**TG 20:2_40:6**

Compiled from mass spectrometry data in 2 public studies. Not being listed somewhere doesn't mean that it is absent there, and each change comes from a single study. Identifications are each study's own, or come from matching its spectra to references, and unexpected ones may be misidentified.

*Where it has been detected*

* liver (Mus musculus): 1 study
* liver tumor (Mus musculus): 1 study

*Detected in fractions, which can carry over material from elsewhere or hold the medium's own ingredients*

* SH-SY5Y cells, endolysosomes (Homo sapiens): 1 study

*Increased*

* liver of adult male C57BL/6N mice; high fat diet vs control diet, both PBS injected: 7.7-fold (n=4)
* hepatocellular carcinoma tumor tissue of adult male C57BL/6N mice vs liver of adult male C57BL/6N mice; tumor vs adjacent liver, high fat diet with diethylnitrosamine: 3.9-fold (n=4)